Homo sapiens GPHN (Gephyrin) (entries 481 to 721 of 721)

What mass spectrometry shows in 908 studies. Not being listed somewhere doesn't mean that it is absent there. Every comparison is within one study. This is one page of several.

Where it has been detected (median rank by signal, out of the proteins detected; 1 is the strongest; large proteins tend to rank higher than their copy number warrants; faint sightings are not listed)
* iPSC-derived cardiac cells: #3600 of 6800 (1 study)
* lung endothelial cells: #4000 of 8500 (1 study)
* Huh7 cells (Homo sapiens with Severe acute respiratory syndrome coronavirus 2): #3800 of 7600 (1 study)
* iPSC-derived cardioids: #3000 of 4600 (1 study)
* HLE-B3 cells: #3000 of 4600 (1 study)
* SU.86.86 cells: #3900 of 7900 (1 study)
* NCI-H292 cells: #3400 of 6000 (1 study)
* liver sinusoidal endothelial cells: #3700 of 6800 (1 study)
* breast: #3600 of 6600 (2 studies, 3500 to 3700)
* pericytes: #3600 of 6500 (1 study)
* HCT-15 cells: #3400 of 5900 (2 studies, 3400 to 3500)
* A549-ACE2 cells (Homo sapiens with Severe acute respiratory syndrome-related coronavirus): #3400 of 5700 (1 study)
* lung microvascular endothelial cells: #3000 of 4600 (1 study)
* OVSAHO cells: #3200 of 5000 (1 study)
* dermal lymphatic endothelial cells: #3100 of 4600 (1 study)
* ovarian tumor: #3900 of 7300 (3 studies, 3600 to 4100)
* A549 cells (Homo sapiens with Human adenovirus C serotype 5): #3400 of 5600 (1 study)
* nasal epithelium ALI culture (Homo sapiens with Severe acute respiratory syndrome coronavirus 2): #3000 of 4300 (1 study)
* brain microvascular endothelial cells: #3300 of 5300 (3 studies, 2400 to 3500)
* DLD-1 cells: #4300 of 8900 (3 studies, 4300 to 4400)
* vertebra: #3500 of 5700 (1 study)
* pleura: #3400 of 5500 (1 study)
* H9 embryonic stem cells: #3100 of 4600 (1 study)
* CD4+ T cells: #4100 of 7700 (2 studies, 4000 to 4100)
* lentoid bodies: #4300 of 8700 (1 study)
* adrenal gland: #3700 of 6300 (3 studies, 1900 to 3900)
* skull: #3300 of 5100 (1 study)
* bone marrow mesenchymal stromal cells: #3600 of 5800 (1 study)
* cancer-associated fibroblasts: #3800 of 6700 (2 studies, 3800 to 3900)
* iPSC-derived endothelial cells: #3900 of 6700 (1 study)
* RPE-1 cells: #3200 of 4600 (1 study)
* proximal tubular epithelial cells: #3800 of 6400 (1 study)
* cholangiocytes: #4200 of 7500 (1 study)
* MelJuSo cells: #3900 of 6700 (1 study)
* fibroblasts (Homo sapiens with Human betaherpesvirus 5): #4100 of 6900 (1 study)
* HMC3 cells: #4400 of 8100 (2 studies, 3800 to 5000)
* A431 cells: #4400 of 8000 (2 studies, 3900 to 4900)
* KURAMOCHI cells: #3500 of 5100 (1 study)
* HFF-1 cells: #4200 of 7200 (2 studies, 3500 to 4900)
* anterior lens capsule: #3700 of 5500 (1 study)
* lung tumor: #4200 of 6800 (2 studies, 4000 to 4300)
* monocyte-derived macrophages: #3800 of 5800 (3 studies, 3700 to 3900)
* CD8+ CAR-T cells: #4100 of 6400 (1 study)
* induced hepatocytes: #3900 of 5900 (1 study)
* JeKo-1 cells: #3800 of 5500 (1 study)
* SKOV3-IP1 cells: #4100 of 6300 (1 study)
* dermal fibroblasts: #3900 of 5800 (5 studies, 2400 to 4300)
* pluripotent stem cells: #3900 of 5600 (1 study)
* CD34+ hematopoietic stem/progenitor cells: #4300 of 7000 (1 study)
* peripheral blood mononuclear cells: #4000 of 5900 (1 study)
* microglia: #4500 of 7200 (1 study)
* hepatic stellate cells: #4300 of 6400 (1 study)
* cardiac organoids: #4500 of 6600 (1 study)
* placenta barrier model: #4700 of 7000 (1 study)
* leukemic stem/progenitor cells: #5200 of 7800 (1 study)
* COR-L24 cells: #5500 of 8500 (1 study)

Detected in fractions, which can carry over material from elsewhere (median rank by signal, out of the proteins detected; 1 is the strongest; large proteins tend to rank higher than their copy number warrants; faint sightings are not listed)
* T-47D cells, extracellular vesicles: #170 of 690 (1 study)
* angular gyrus, sarkosyl-insoluble fraction: #570 of 7500 (1 study)
* iPSC-derived motor neurons, synaptosomes: #440 of 3300 (1 study)
* angular gyrus, Sarkosyl-soluble fraction: #650 of 4000 (1 study)
* middle frontal gyrus, membranes: #420 of 1700 (1 study)
* HEK293F cells, cytoplasm: #790 of 5700 (1 study)
* HEK293 cells, nucleoplasm: #610 of 3400 (1 study)
* cerebral cortex, synaptoneurosomes: #780 of 5400 (1 study)
* LNCaP cells, extracellular vesicles: #740 of 3800 (1 study)
* PC-3 cells, extracellular vesicles: #750 of 3600 (1 study)
* hippocampus, lysis buffer extract: #840 of 4300 (1 study)
* fibroblasts, cytosol: #1000 of 6100 (1 study)
* N/TERT keratinocytes, cell surface: #720 of 2800 (1 study)
* fibroblasts, cytosol (Homo sapiens with Murine respirovirus): #1100 of 5900 (1 study)
* hippocampus, RIPA buffer extract: #950 of 4200 (1 study)
* HBEC34-KT cells, culture medium: #1100 of 5000 (1 study)
* brain white matter, myelin: #1200 of 4600 (1 study)
* HEK293 cells, soluble fraction: #1200 of 4200 (1 study)
* LS1034 cells, culture medium: #1500 of 5700 (1 study)
* A549 cells, late endosomes (Homo sapiens with Influenza A virus): #1800 of 7200 (1 study)
* A549 cells, early endosomes (Homo sapiens with Influenza A virus): #2100 of 7400 (1 study)

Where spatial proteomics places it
* cytosol: U2OS cells, SGBS adipocytes, CFBE41o- cells, A549 cells
* cytosol, including cytoskeleton: HCC827 cells

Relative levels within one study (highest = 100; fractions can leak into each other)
* SK-BR-3 cells 100, LCC2 cells 94, MCF7 cells 67, HCC1954 cells 66, down to HCC70 cells 35
* MDA-MB-453 cells 100, HCC1599 cells 77, MDA-MB-231 cells 74, HCC2157 cells 67, down to MDA-MB-468 cells 51
* hepatocytes 100, liver sinusoidal endothelial cells 18, Kupffer cells 12, hepatic stellate cells 12
* embryoid bodies 100, induced pluripotent stem cells 60, foreskin fibroblasts 57
* SD-1 cells 100, KG-1a cells 89, SET-2 cells 55, KG-1 cells 53, down to OCI-AML2 cells 7
* SH-4 cells 100, SK-MEL-1 cells 100, A375 cells 68, RPMI-7951 cells 65, down to SK-MEL-3 cells 45
* COG-LL-356h cells 100, CCRF-SB cells 80, NALM-6 cells 71, SEM cells 60, down to COG-LL-394h cells 7
* TT cells 100, KYSE-270 cells 30, SU.86.86 cells 20, COR-L24 cells 8
* U2OS cells 100, HCT116 cells 77, HEK293T cells 60, RPE1 cells 33
* HepG2 cells 100, PLC/PRF/5 cells 74, HLF cells 71, HLE cells 61, down to PH5CH hepatocytes 28
* NCI-H1975 cells 100, BLM cells 87, MCF7 cells 70, SK-MEL-147 cells 69, down to A431 cells 14
* Panc 10.05 cells 100, SW1990 cells 75, AsPC-1 cells 62, HPAC cells 61, down to PANC-1 cells 50
* Jurkat cells 100, U2OS cells 99, HepG2 cells 96, HEK293 cells 85, down to K562 cells 21
* HepG2 cells 100, PLC/PRF/5 cells 74, HLF cells 70, HLE cells 61, down to PH5CH cells 28
* IGROV1 cells 100, JHOC-5 cells 92, ES-2 cells 78, A2780 cells 70, down to SK-OV-3 cells 16
* fractions of neural stem cells: cytosol 100, whole 88, nucleus 22
* K562 cells 100, MOLM-16 cells 94, NOMO-1 cells 41
* fractions of HEK293T cells: whole 100, microsomes 80, SEC61b-positive ER membrane vesicles 42

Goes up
* EBV infection (2 days) vs uninfected, in primary B cells isolated from human peripheral blood and cultured: 1.6x (n=3)
* EBV infection (4 days) vs uninfected, in primary B cells isolated from human peripheral blood and cultured: 2.5x (n=3)
* EBV infection (7 days) vs uninfected, in primary B cells isolated from human peripheral blood and cultured: 3.1x (n=3)
* EBV infection (14 days) vs uninfected, in primary B cells isolated from human peripheral blood and cultured: 3.4x (n=3)
* EBV infection (28 days) vs uninfected, in primary B cells isolated from human peripheral blood and cultured: 4x (n=3)
* SARS-CoV-2 infection (24 h) vs mock, in human Calu-3 cells: 1.8x (n=3)
* tazemetostat vs DMSO, wild-type HIV-1 infection, in human CD4+ T cells infected in vitro with wild-type HIV-1: 1.5x (n=6)
* day 43 vs day 0 of differentiation, in human cerebral organoids derived from stem cells: 1.5x (n=4)
* day 70 vs day 0 of differentiation, in human cerebral organoids derived from stem cells: 2x (n=4)
* day 120 vs day 0 of differentiation, in human cerebral organoids derived from stem cells: 2.1x (n=4)
* neurons vs neural progenitor cells, in cortical neurons differentiated from human induced pluripotent stem cells vs neural progenitor cells differentiated from human induced pluripotent stem cells: 2.5x (n=6)
* cortical organoids (IDMA medium) vs undifferentiated iPSCs, in 10-week cortical organoids differentiated from human induced pluripotent stem cells vs human induced pluripotent stem cells (UCLiOO017-A-1 line): 4x (n=3)
* cortical organoids (BrainPhys medium) vs undifferentiated iPSCs, in 10-week cortical organoids differentiated from human induced pluripotent stem cells vs human induced pluripotent stem cells (UCLiOO017-A-1 line): 2.7x (n=3)
* 14 days of differentiation (PBS) vs undifferentiated, in human neural stem cells differentiated in culture for 14 days vs human neural stem cells in culture: 1.9x (n=3)
* 30 days of differentiation vs undifferentiated stem cells, in human neocortex-derived neuroepithelial stem cell cultures: 1.6x (n=3)
* 90 days of differentiation vs undifferentiated stem cells, in human neocortex-derived neuroepithelial stem cell cultures: 1.8x (n=3)
* 120 days of differentiation vs undifferentiated stem cells, in human neocortex-derived neuroepithelial stem cell cultures: 1.9x (n=2)
* rosiglitazone vs solvent control, in adipocytes differentiated in culture from stromal vascular fraction cells of human subcutaneous adipose tissue: 1.8x (n=7)
* embryoid bodies vs iPSCs, in embryoid bodies differentiated from human hi12 iPSCs vs human hi12 induced pluripotent stem cells: 1.6x (n=3)
* E326K GCase overexpression vs empty vector, in human Flp-In T-REx HEK293 cells inducibly expressing V5-FLAG-tagged GCase or empty vector: 1.4x (n=2)
* TSPAN3 overexpression vs CD63 overexpression, in extracellular vesicles from human HEK-293T cells: 3x (n=3)
* AIFM1 knockout vs wild type, in AIFM1 complex size-exclusion fractions (100-200 kDa) of lysates from human HEK293T cells: quantified only in AIFM1 KO (n=4)
* Ngn2-induced neurons (18 days) vs hiPSCs, in human hiPSC-derived Ngn2-induced neurons vs human hiPSCs: 2.8x (n=2)
* day 2 vs day 0 of neuronal differentiation, in H9 human embryonic stem cells differentiating into induced neurons by NGN2 induction: 1.4x (n=2)
* day 4 vs day 0 of neuronal differentiation, in H9 human embryonic stem cells differentiating into induced neurons by NGN2 induction: 1.8x (n=2)
* day 6 vs day 0 of neuronal differentiation, in H9 human embryonic stem cells differentiating into induced neurons by NGN2 induction: 2.1x (n=2)
* day 8 vs day 0 of neuronal differentiation, in H9 human embryonic stem cells differentiating into induced neurons by NGN2 induction: 2.4x (n=2); this study has 2 more such comparisons
* 9 days of differentiation vs undifferentiated iPSCs, in human iPSC-derived NGN2-induced glial-free excitatory neurons (igNeurons) differentiated from iPSCs: 2.2x (n=3)
* day 40 neurons vs undifferentiated iPSCs, in human iPSC-derived NGN2-induced glial-free excitatory neurons (igNeurons) differentiated from iPSCs: 2.8x (n=3)
* day 7 of neuronal induction vs undifferentiated iPSCs, in human iPSC-derived cells carrying doxycycline-inducible NGN2, cultured feeder-free: 3x (n=3)
* day 14 of neuronal induction vs undifferentiated iPSCs, in human iPSC-derived cells carrying doxycycline-inducible NGN2, cultured feeder-free: 3.3x (n=3)
* iPSC 201B7 vs parental dermal fibroblasts, in human induced pluripotent stem cells 201B7 vs human dermal fibroblasts HDF1388 in culture: 1.7x (n=3)
* day 60 vs day 5 of maturation, cTnC D65A mutant, in human iPSC-derived cardiomyocytes: 2.2x (n=3)
* day 10 of neuronal differentiation vs undifferentiated iPSCs, in human KOLF2.1J iPSCs differentiated into neurons in culture: 3.2x (n=5)
* day 14 of neuronal differentiation vs undifferentiated iPSCs, in human KOLF2.1J iPSCs differentiated into neurons in culture: 4.7x (n=5)
* day 21 of neuronal differentiation vs undifferentiated iPSCs, in human KOLF2.1J iPSCs differentiated into neurons in culture: 5x (n=5)
* day 28 of neuronal differentiation vs undifferentiated iPSCs, in human KOLF2.1J iPSCs differentiated into neurons in culture: 5.3x (n=5)
* chronic BRAF-inhibitor resistant vs parental, both DMSO-treated, in human K029A melanoma cells: 1.3x (n=3)
* differentiation day 4 (96 h) vs proliferating myoblasts (day -1), in immortalized human KM155C25 skeletal muscle satellite cells: 1.3x (n=3)
* hepatocellular carcinoma vs intrahepatic cholangiocarcinoma on normal liver, in fresh-frozen tumour tissue from patients with liver or bile duct cancers: 4.9x (n=6)
* differentiation time point 10 vs time point 1, in human iPSC-derived patterned motor neurons: 5.8x (n=2)
* day 21 neural stem cells vs day 0 iPSCs, in 3D neural stem cell spheroids derived from human SBAD2 iPSCs by neural induction vs human SBAD2 induced pluripotent stem cells: 3.6x (n=5)
* PC3 prostate cancer cells vs benign RWPE-1 cells, both in MEM, in human PC3 prostate cancer cells vs human RWPE-1 benign prostate epithelial cells: 1.6x (n=3)
* abrocitinib 4 weeks vs before treatment, lesional skin, in skin tape strips from adults with moderate-to-severe atopic dermatitis, abrocitinib arm: 2.6x (n=11)
* 8 days vs 0 min of differentiation, in human pluripotent stem cells differentiating into cerebral organoids: 1.4x (n=4)
* chronic vs acute stimulation at day 8, in in vitro stimulated primary human T cells: 2.1x (n=3)
* 2% DMSO vs N2B27 medium without DMSO, in human naive pluripotent stem cells differentiated in 2D culture toward trophectoderm: 1.7x
* H2O2 (20 min) vs untreated, in chromatin fraction of human U2OS cells: 1.7x (n=4)
* H2O2 (60 min) vs untreated, in chromatin fraction of human U2OS cells: 2.2x (n=4)

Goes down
* osteogenic induction for 14 days vs growth medium (day 0), mock control cells, in human ASC/TERT1 adipose-derived mesenchymal stem cells carrying an empty vector: 1.7x (n=3)
* triple-negative breast tumor vs matched adjacent non-tumor tissue, in surgically resected breast tissue from patients with triple-negative breast cancer: 1.6x (n=9)
* BT-549 triple-negative breast cancer cells vs non-tumorigenic MCF-10A cells, in human BT-549 breast cancer cells vs human MCF-10A breast epithelial cells: 1.9x (n=9)
* differentiated cells vs stem cells, in differentiated epithelial cells of human colon organoids grown in vitro vs stem cells of human colon organoids grown in vitro: 1.8x (n=3)
* invasive carcinoma vs FOXJ1-negative epithelium, in laser-microdissected epithelial cells from human fallopian tube lesions and high-grade serous carcinoma: 1.7x (n=6)
* differentiated glioma cells vs glioma stem-like cells, in conditioned medium of patient-derived human glioblastoma cell lines MGG4, MGG6 and MGG8: 3.6x (n=3)
* TGFB1 (10 ng/mL, 48 h) vs untreated, in human HCCLM3 hepatocellular carcinoma cells: 1.6x (n=3)
* 40 µM berberine vs DMSO control, in human HCT116 colon cancer cells: 2.1x (n=3, technical repeats)
* MG132 vs DMSO in complete medium, in human HEK293T cells: 1.6x (n=4)
* MG132 (from 2 h after infection) vs no MG132, in vaccinia virus infection at 12 h, in human HFFF-TERT fibroblasts: 1.3x (n=3)
* ionizing radiation-induced senescence vs proliferating cells, in human hTERT RPE-1 retinal pigment epithelial cells: 1.8x (n=4)
* day 7 vs day 0 of differentiation, in human imBMEP-A immortalized bone marrow erythroid progenitor cells: 3.1x (n=8)
* day 7 of differentiation vs day 0 iPSCs, in human Ff-I01 iPSCs differentiated into hepatocyte-like cells in 2D culture: 1.5x (n=3)
* day 9 of differentiation vs day 0 iPSCs, in human Ff-I01 iPSCs differentiated into hepatocyte-like cells in 2D culture: 1.6x (n=3)
* day 11 of differentiation vs day 0 iPSCs, in human Ff-I01 iPSCs differentiated into hepatocyte-like cells in 2D culture: 1.5x (n=3)
* day 13 of differentiation vs day 0 iPSCs, in human Ff-I01 iPSCs differentiated into hepatocyte-like cells in 2D culture: 1.6x (n=3); this study has 2 more such comparisons
* PMA vs untreated, in SNORD98-inactivated cells, in human K562 cells with SNORD98 gene inactivated: 1.5x (n=4)
* day 34 vs day 22 of differentiation, in kidney organoids differentiated from human induced pluripotent stem cells: 1.6x (n=3)
* hepatocellular carcinoma tumor vs adjacent non-tumor tissue, in liver tissue from patients with hepatocellular carcinoma: 3.4x (n=124)
* hepatocellular carcinoma tumor vs matched adjacent non-tumor tissue, in liver tissue of hepatocellular carcinoma patients: 2.3x (n=8)
* hepatocellular carcinoma tumor vs adjacent non-tumorous liver, in immune cell-depleted cell pellets (tumor, hepatocyte and stromal cells) from liver tissue of patients with hepatocellular carcinoma: 3x (n=29)
* severe alcohol-related hepatitis vs healthy liver, in RIPA-soluble protein fraction of human liver tissue: 2.7x (n=11)
* alcohol-related cirrhosis vs healthy liver, in RIPA-soluble protein fraction of human liver tissue: 1.7x (n=11)
* severe alcohol-related hepatitis vs alcohol-related cirrhosis, in RIPA-soluble protein fraction of human liver tissue: 1.6x (n=12)
* NASH vs healthy liver, in liver biopsies from adults: 2.8x (n=4)
* LNCaP prostate cancer cells vs benign RWPE-1 cells, both in MEM, in human LNCaP prostate cancer cells vs human RWPE-1 benign prostate epithelial cells: 1.6x (n=3)
* TGF-β1 (10 days) vs untreated, in human MCF10A cells: 1.4x (n=2)
* palbociclib (7 days) vs DMSO, in serum-containing medium, in human MDA-MB-231 breast cancer cells: 1.8x (n=2)
* palbociclib (7 days) vs DMSO, serum-free medium for the last 24 h, in human MDA-MB-231 breast cancer cells: 1.5x (n=3)
* palbociclib (7 days) vs DMSO, in serum-free culture medium of human MDA-MB-231 breast cancer cells: 1.4x (n=3)
* MDA-MB-231 triple-negative breast cancer cells vs non-tumorigenic MCF-10A cells, in human MDA-MB-231 breast cancer cells vs human MCF-10A breast epithelial cells: 3.1x (n=9)
* radioresistant vs parental (radiosensitive), in human MDA-MB-231 triple-negative breast cancer cells: 1.9x (n=3)
* pancreatoblastoma vs normal, in formalin-fixed paraffin-embedded pancreas tissue from people: 1.6x (n=9)
* pancreatic ductal adenocarcinoma vs normal, in formalin-fixed paraffin-embedded pancreas tissue from people: 5.8x (n=9)
* 5 uM brequinar (24 h) vs DMSO, in human PaTu-8902 pancreatic cancer cells: 1.4x (n=3)
* 500 nM brequinar (7 days) vs DMSO, in human PaTu-8902 pancreatic cancer cells: 2.2x (n=3)
* 5 uM brequinar (7 days) vs DMSO, in human PaTu-8902 pancreatic cancer cells: 1.8x (n=3)
* 5 uM brequinar (24 h) vs DMSO, in human PaTu-8988T pancreatic cancer cells: 1.5x (n=3)
* long-term zinc treatment vs untreated, in human PC-3 prostate cancer cells: 1.7x (n=3)
* CTCF degradation by IAA (24 h) vs untreated, in human SEM B-cell acute lymphoblastic leukemia cells carrying an auxin-inducible degron on CTCF: 1.4x (n=3)
* CTCF degradation by IAA (48 h) vs untreated, in human SEM B-cell acute lymphoblastic leukemia cells carrying an auxin-inducible degron on CTCF: 1.7x (n=3)
* retinoic acid (7 days) vs vehicle, in human SH-SY5Y neuroblastoma cells: quantified only in vehicle 7 d (n=3)
* TA shRNA knockdown vs wild type (10 days), in human WaGa Merkel cell carcinoma cells: 1.5x (n=3)

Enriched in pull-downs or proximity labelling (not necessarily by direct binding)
* APEX-KCNK3 pull-down vs YFP or empty-vector control, in streptavidin pull-downs of biotinylated proteins from human cells expressing APEX constructs: quantified only in APEX-KCNK3 (n=3)
* ARID1A antibody pull-down vs IgG control, in anti-ARID1A co-immunoprecipitations from human HBLAK urothelial cells: quantified only in ARID1A IP (n=3)
* APEX2-CFTR WT pull-down vs non-transfected cells, in streptavidin pull-downs of biotinylated proteins from human HEK293 cells: quantified only in APEX2-CFTR WT (n=3)
* anti-TOMM20 antibody vs control IgG, in antibody-guided proximity-labeling pull-downs from human HEK293T cells: 6.1x (n=3)
* Ap3A photoaffinity probe with UV vs beads only, in streptavidin pull-downs from human HEK293T cell lysate: quantified only in Ap3A probe (n=3)
* Ap3A photoaffinity probe vs control compound con-1, in streptavidin pull-downs from human HEK293T cell lysate: quantified only in Ap3A probe (n=3)
* Ap3A photoaffinity probe with UV vs without UV, in streptavidin pull-downs from human HEK293T cell lysate: quantified only in Ap3A probe (n=3)
* CEP63 pull-down vs no-antibody control, DMSO-treated, in centrosome-bait immunoprecipitates from iPSC-derived human neural stem cells (day 15): quantified only in CEP63 DMSO (n=4)
* APEX2-CCNF biotinylation with biotin-phenol vs without biotin-phenol, in streptavidin pull-downs from human SH-SY5Y cells stably expressing myc-APEX2-CCNF: 10x (n=3)
* Flag-Tet2CD pull-down vs empty vector pull-down, in anti-FLAG pull-downs from human SW620 colon cancer cells: 2.5x (n=3, technical repeats)
* ARID1A antibody pull-down vs IgG control, in anti-ARID1A co-immunoprecipitations from human UROtsa urothelial cells: 10x (n=3)

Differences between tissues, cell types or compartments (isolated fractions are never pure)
* density fraction 4 (endo-lysosomal-enriched EVs) vs fraction 1 (plasma membrane-enriched EVs), in extracellular vesicles isolated by density gradient from postmortem brain tissue of individuals with Alzheimer's disease: 1.9x lower (n=8)
* nucleus vs cytosol, resting cells, in Homo sapiens CD4+ T cells: 5.3x lower (n=3)
* membrane/organelle fraction vs cytosol, resting cells, in Homo sapiens CD4+ T cells: 3.6x lower (n=3)
* isolated cerebral vessels vs bulk cortical tissue, in cortical brain tissue of healthy adult humans: 7.5x lower (n=4)
* exomeres vs extracellular vesicle pellet, 2D culture, in conditioned medium of human DiFi colorectal cancer cells: quantified only in Exomere 2D (n=3)
* supermeres vs extracellular vesicle pellet, 2D culture, in conditioned medium of human DiFi colorectal cancer cells: quantified only in Supermere 2D (n=3)
* exomeres vs extracellular vesicle pellet, 3D culture, in conditioned medium of human DiFi colorectal cancer cells: 3.2x higher (n=3)
* HCT116 vs HCT15 cells, both with BSA vehicle, in Homo sapiens: 2.4x higher (n=6)
* nuclear fraction vs cytoplasmic fraction, in Homo sapiens HEK293F cells: 2.9x lower (n=4)
* hepatic stellate cells vs hepatocytes, in Homo sapiens: 8x lower (n=3)
* HepG2 cells vs PH5CH hepatocytes, in Homo sapiens: 3.5x higher (n=3)
* HLE cells vs PH5CH hepatocytes, in Homo sapiens: 2.2x higher (n=3)
* hiPS cells vs HEK293 cells, both carrying inducible KRAB-dCas9, in Homo sapiens: 4.3x lower (n=3)
* neurites vs somata, wild-type ZNF804A, in Homo sapiens iPSC-derived cortical neurons: 1.6x higher (n=5)
* KURAMOCHI vs NIHOVCAR3 cells, in Homo sapiens: 2.4x lower (n=6)
* KURAMOCHI vs CAOV3 cells, in Homo sapiens: 1.8x lower (n=6)
* CD44-negative GLAST-negative oligodendrocyte-like cells vs CD44-positive GLAST-positive astrocyte-like cells, in sorted cells of the IDH1-mutant astrocytoma-derived line LGG275 after growth factor withdrawal: 1.9x lower (n=3)
* liver sinusoidal endothelial cells vs hepatocytes, in Homo sapiens: 5.6x lower (n=3)
* nucleus vs whole cell input, in human neural stem cells: 3.6x lower (n=4)
* nucleus vs cytosol, in human neural stem cells: 4.5x lower (n=4)
* hSYN1::dTomato+ neurons vs SOX2::EGFP+ progenitors at day 40, in Homo sapiens: 1.5x higher (n=3)
* hSYN1::dTomato+ neurons vs SOX2::EGFP+ progenitors at day 120, in Homo sapiens: 1.4x higher (n=3)
* islets vs exocrine tissue, non-pregnant, in Homo sapiens: 1.6x lower (n=6)
* PC3 vs 22RV1 cells, both vehicle controls in full medium, in Homo sapiens: 2.5x higher (n=2)
* RKO cells vs iPSCs, in Homo sapiens: 1.5x higher (n=3)
* white matter vs cortex in control brain, in laser-microdissected formalin-fixed post-mortem human brain tissue: 3.1x lower (n=3)

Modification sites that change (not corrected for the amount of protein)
* S188 phosphorylation (Q9NQX3): RICTOR shRNA vs scrambled shRNA, both not irradiated, in human ACHN kidney cancer cells with RICTOR shRNA vs human ACHN kidney cancer cells with scrambled shRNA: 3.2x higher (n=4)
* S188 phosphorylation (Q9NQX3): cisplatin for 24 h vs untreated, V5-CT45 cells, in human OVCAR5 ovarian cancer cells: 2.9x higher (n=4)
* S194 phosphorylation (Q9NQX3): RICTOR shRNA vs scrambled shRNA, both not irradiated, in human ACHN kidney cancer cells with RICTOR shRNA vs human ACHN kidney cancer cells with scrambled shRNA: 3.3x higher (n=4)
* S194 phosphorylation (Q9NQX3): cisplatin for 24 h vs untreated, V5-CT45 cells, in human OVCAR5 ovarian cancer cells: 2.4x higher (n=4)
* S194 phosphorylation (Q9NQX3): 2 µM rosiglitazone vs solvent control, in differentiated human SGBS adipocytes at day 12: 3.8x higher (n=4)
* S194 phosphorylation (Q9NQX3): MRTX1257 (72 h) vs DMSO, in human SW837 colorectal cancer cells: 1.5x higher (n=4)
* S200 phosphorylation (Q9NQX3): MRTX1257 (24 h) vs DMSO, in human MIA PaCa-2 pancreatic cancer cells: 1.3x higher (n=4)
* S270 phosphorylation (Q9NQX3): LB-100 (4 µM, 12 h) vs untreated, in human SW-480 colorectal adenocarcinoma cells: 2.2x higher (n=4)
* S436 and/or T440 phosphorylation (Q9NQX3): okadaic acid vs untreated, in human retinal pigment epithelial cells: 1.5x lower (n=3)
* T198 phosphorylation (Q9NQX3): 10% serum (10 min) vs untreated, in human HaCaT cells: 4.2x lower (n=4)
* T266 phosphorylation (Q9NQX3): 10% serum (10 min) vs untreated, in human cardiac myocytes (HCM) in culture: 11x higher (n=4)
* T286 phosphorylation (Q9NQX3): 10% serum (10 min) vs untreated, in human BT-474 cells: 2.1x lower (n=4)
* T286 phosphorylation (Q9NQX3): 10% serum (10 min) vs untreated, in human cardiac myocytes (HCM) in culture: 18x lower (n=4)
* T286 phosphorylation (Q9NQX3): 10% serum (10 min) vs untreated, in human HaCaT cells: 6.4x lower (n=4)
* T286 phosphorylation (Q9NQX3): 10% serum (10 min) vs untreated, in human ML-1 cells: 3.4x lower (n=4)